# Hsp90b1 – Endoplasmin in Rattus norvegicus [Q66HD0]

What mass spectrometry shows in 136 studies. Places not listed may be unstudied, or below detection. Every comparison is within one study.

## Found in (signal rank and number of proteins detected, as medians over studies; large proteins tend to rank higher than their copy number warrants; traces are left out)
- spermatids  #2 of 4200 (1 study)
- Sertoli cells  #3 of 4400 (1 study)
- spermatocytes  #3 of 4300 (1 study)
- R28 cells  #6 of 4200 (1 study)
- RCS cells  #7 of 3400 (1 study)
- INS-1 832/13 cells  #10 of 3200 (1 study)
- INS-1E cells  #20 of 6300 (2 studies, 15 to 26)
- cardiomyocyte-neuron co-culture  #15 of 2500 (1 study)
- heart primordium  #26 of 7200 (1 study)
- primitive heart tube  #28 of 7100 (1 study)
- prostate  #21 of 3900 (1 study)
- INS-1 cells  #25 of 5000 (1 study)
- testis  #22 of 3000 (4 studies, 16 to 34)
- ovary  #24 of 2400 (1 study)
- oligodendrocyte precursor cells  #38 of 3400 (1 study)
- bone marrow mesenchymal stromal cells  #61 of 7300 (1 study)
- cardiac fibroblasts  #41 of 2800 (1 study)
- astrocytes  #40 of 2200 (2 studies, 32 to 47)
- submandibular gland  #60 of 4700 (1 study)
- cardiomyocytes  #58 of 3500 (4 studies, 51 to 89)
- neurointermediate lobe of pituitary  #86 of 7400 (2 studies, 79 to 92)
- C6 cells  #33 of 1100 (2 studies, 28 to 38)
- liver  #64 of 3000 (14 studies, middle half 40 to 68)
- liver microtissues  #35 of 880 (1 study)
- glomerulus  #95 of 6200 (1 study)
- NR8383 macrophages  #51 of 1300 (1 study)
- ependymal cells  #51 of 1100 (1 study)
- visual cortex  #67 of 1900 (1 study)
- cortical neurons  #95 of 3300 (2 studies, 81 to 110)
- lung  #120 of 5100 (3 studies, 45 to 140)
- cultured neuronal cells  #140 of 6300 (1 study)
- thymus  #120 of 3800 (1 study)
- NR8383 cells  #110 of 3700 (2 studies, 61 to 160)
- atrial cardiomyocytes  #130 of 4400 (1 study)
- trigeminal ganglion  #130 of 4800 (1 study)
- frontal cortex  #170 of 5800 (2 studies, 140 to 190)
- spleen  #120 of 2600 (1 study)
- biotube graft  #93 of 1600 (1 study)
- kidney tubules  #180 of 5900 (1 study)
- colon  #100 of 1800 (1 study)
- primary hepatocytes  #120 of 2200 (1 study)
- PC12 cells  #160 of 3600 (3 studies, 49 to 540)
- left atrium  #210 of 5600 (1 study)
- cerebellum molecular layer  #210 of 5100 (1 study)
- periodontal ligament  #40 of 190 (1 study)
- medial prefrontal cortex  #190 of 4500 (1 study)
- right atrium  #230 of 5700 (1 study)
- kidney  #200 of 4000 (6 studies, 100 to 260)
- cerebellar white matter  #240 of 4900 (1 study)
- medial amygdala  #240 of 4500 (1 study)
- spinal cord  #270 of 5500 (4 studies, 250 to 350)
- lateral septum  #230 of 3800 (1 study)
- cochlea  #180 of 2000 (1 study)
- heart ventricle  #190 of 2100 (1 study)
- hippocampus  #280 of 4200 (10 studies, middle half 160 to 300)
- tendon  #65 of 220 (1 study)
- brain  #270 of 3200 (9 studies, middle half 260 to 380)
- neocortex  #280 of 3300 (1 study)
- left ventricle  #370 of 5400 (1 study)
- heart left ventricle  #290 of 3300 (4 studies, 180 to 600)
- skin  #150 of 780 (1 study)
- nucleus accumbens  #410 of 5900 (2 studies, 140 to 680)
- right ventricle  #370 of 3200 (2 studies, 360 to 370)
- heart  #340 of 2100 (14 studies, middle half 300 to 420)
- cerebral cortex  #530 of 3900 (1 study)
- skeletal muscle  #430 of 2600 (2 studies, 370 to 490)
- retina  #210 of 520 (2 studies, 190 to 230)
- blood  #360 of 1400 (1 study)
- spinal dorsal horn  #420 of 1700 (1 study)
- cerebrospinal fluid  #310 of 480 (1 study)
- bronchoalveolar lavage fluid  #310 of 470 (1 study)
- muscle  #570 of 1400 (1 study)
- tibialis anterior muscle  #440 of 640 (1 study)
- plantaris muscle  #770 of 1100 (1 study)
- urine  #1100 of 1900 (1 study)

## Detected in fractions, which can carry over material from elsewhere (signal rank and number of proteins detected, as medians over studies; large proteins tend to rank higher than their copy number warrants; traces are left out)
- INS-1E cells, membranes  #10 of 9300 (1 study)
- cardiomyocytes, membranes and myofilaments  #4 of 1500 (1 study)
- L6 myoblasts, membranes  #59 of 6200 (1 study)
- frontal cortex, synaptosomes  #76 of 6700 (1 study)
- liver, microsomes  #73 of 5400 (1 study)
- spermatids, manchette  #43 of 1700 (1 study)
- hippocampus, synaptoneurosomes  #76 of 3800 (1 study)
- cultured neurons, membranes  #68 of 2300 (1 study)
- INS-1E cells, nucleus  #180 of 9300 (1 study)
- prefrontal cortex, cytosol  #66 of 1200 (2 studies)
- cultured neuronal cells, culture medium  #110 of 2900 (1 study)
- right ventricle, mitochondria  #110 of 2500 (1 study)
- PC12 cells, culture medium  #96 of 1600 (2 studies, 94 to 98)
- precision-cut lung slices, culture medium  #37 of 220 (1 study)
- spleen, extracellular matrix extract  #58 of 480 (1 study)
- hippocampus, synaptosomes  #120 of 2100 (1 study)
- prefrontal cortex, synaptosol  #91 of 850 (1 study)
- prefrontal cortex, non-synaptic mitochondria  #120 of 960 (1 study)
- neonatal ventricular myocytes, culture medium  #110 of 620 (1 study)
- prefrontal cortex, synaptosomes  #200 of 1800 (1 study)
- striatum, membranes  #280 of 2400 (1 study)
- kidney, mitochondria  #170 of 810 (1 study)
- NR8383 cells, culture medium  #170 of 780 (1 study)
- juxtamedullary renal cortex, depleted of abundant proteins  #250 of 1500 (1 study)
- NR8383 macrophages, culture medium  #160 of 540 (1 study)
- INS-1E cells, cytoplasm  #560 of 6800 (1 study)
- outer renal cortex, depleted of abundant proteins  #260 of 1500 (1 study)

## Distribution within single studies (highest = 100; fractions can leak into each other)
- testis 100, liver 87, lung 30, spleen 29, down to skeletal muscle 8
- testis 100, lung 27, kidney 23, skeletal muscle 12
- testis 100, liver 61, kidney 25, brain 16
- fractions of INS-1E cells: membranes 100, whole 60, nucleus 23, cytoplasm 5

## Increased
- angiotumoroid (tumor cells plus microvascular fragments) vs tumor cell spheroid [angiotumoroids of primary rat breast tumor cells co-cultured with adipose-derived microvascular fragments in low-attachment culture vs spheroids of primary rat breast tumor cells grown in low-attachment culture]: 1.9× (n=4)
- angiotumoroid (tumor cells plus microvascular fragments) vs microvascular fragment spheroid [angiotumoroids of primary rat breast tumor cells co-cultured with adipose-derived microvascular fragments in low-attachment culture vs spheroids of rat adipose-derived microvascular fragments grown in low-attachment culture]: 1.9× (n=4)
- MCAO with 14 days reperfusion vs sham [right cerebral cortex of adult rats]: 1.5× (n=4)
- bile acid diet (1% w/w, 10 days) vs control diet [colonic epithelial cells isolated from male Wistar Munich rats]: 1.3× (n=5)
- myocardial infarction vs sham operation, 15 days after operation [heart tissue of rats]: 2.2× (n=3)
- 15 days vs day of myocardial infarction, untreated [heart tissue of rats]: 1.8× (n=3)

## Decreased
- thapsigargin 200 nM (16 h) vs untreated [rat INS-1E insulinoma cells]: 3.7× (n=2)
- thapsigargin 200 nM (24 h) vs untreated [rat INS-1E insulinoma cells]: 4.1× (n=2)
- 3 days of differentiation vs undifferentiated myoblasts [membrane-enriched fraction of rat L6 myoblast cell line differentiated into myotubes]: 1.5× (n=3)
- 7-day myotubes vs undifferentiated myoblasts [membrane-enriched fraction of rat L6 myoblast cell line differentiated into myotubes]: 1.8× (n=3)
- ZSF1 obese HFpEF vs WKY control [liver of rats]: 1.6× (n=5)
- VAMP7 knockout vs wild type [secreted proteins in the culture medium of rat PC12 cells]: 3.1× (n=3)

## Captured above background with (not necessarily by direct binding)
- PDE2A2-mCherry pull-down vs mCherry alone [RFP-Trap pull-downs from neonatal rat ventricular myocytes]: 2.5× (n=3)
- PDE3A1-mCherry pull-down vs mCherry alone [RFP-Trap pull-downs from neonatal rat ventricular myocytes]: 2.7× (n=3)

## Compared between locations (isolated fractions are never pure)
- synaptic vesicle fraction vs synaptosome fraction [Rattus norvegicus brain]: 6.9× lower (n=3)
- brain vs liver [Rattus norvegicus]: 3.9× lower (n=3)
- C6 glioma cells vs astrocytes [Rattus norvegicus]: 1.8× higher (n=11)
- cytoplasm vs total lysate [Rattus norvegicus INS-1E cells]: 15× lower (n=3)
- nucleus vs total lysate [Rattus norvegicus INS-1E cells]: 2.8× lower (n=3)
- kidney vs liver [Rattus norvegicus]: 2.5× lower (n=3)
- left atrium vs left ventricle [heart tissue of rats]: 1.6× higher (n=3)
- liver vs brain [Rattus norvegicus]: 5.9× higher (n=8, technical repeats)
- skeletal muscle vs liver, both fresh frozen [Rattus norvegicus]: 14× lower (n=4)
- leg muscle vs kidney [Rattus norvegicus]: 1.8× lower (n=4)
- testis vs liver, both fresh frozen [Rattus norvegicus]: 1.6× higher (n=4)
- testis vs kidney [Rattus norvegicus]: 4.4× higher (n=4)